## Flavoprotein domain-containing protein (CELE_F25H9.6) in Caenorhabditis elegans

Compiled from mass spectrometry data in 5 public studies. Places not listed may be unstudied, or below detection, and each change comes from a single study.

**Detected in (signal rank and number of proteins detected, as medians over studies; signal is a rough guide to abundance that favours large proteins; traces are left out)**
- young adult  no. 3000 of 5400 (1 study)
- whole body  no. 3200 of 4900 (2 studies, 3000 to 3300)

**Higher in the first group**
- UV-B (60 mJ/cm2, 6 h) vs mock treatment, in whole L1 larvae of Caenorhabditis elegans lin-52(n771) mutants: 1.6× (n=5)
- day 5 vs day 1 of adulthood, wild type, in whole adult C. elegans worms: 2.2× (n=4)
- day 15 vs day 1 of adulthood, wild type, in whole adult C. elegans worms: 3.3× (n=4)
- metformin (100 mM) vs untreated, in wild-type worms, in whole wild-type Caenorhabditis elegans worms grown on E. coli: 1.6× (n=3)